**GTP-binding protein Rheb (rheb), Xenopus tropicalis**

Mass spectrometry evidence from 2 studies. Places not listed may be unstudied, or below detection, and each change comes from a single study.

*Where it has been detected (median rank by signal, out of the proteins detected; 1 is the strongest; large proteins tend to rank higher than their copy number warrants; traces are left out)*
- embryo  rank 610 of 1900 (1 study)
- back skin  rank 1100 of 2100 (1 study)
- toe tip  rank 1600 of 2300 (1 study)

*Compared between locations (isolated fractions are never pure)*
- clawless outer toe tips vs back skin — Xenopus tropicalis — 2.5x lower (n=3)
- clawed inner toe tips vs back skin — Xenopus tropicalis — 4.9x lower (n=3)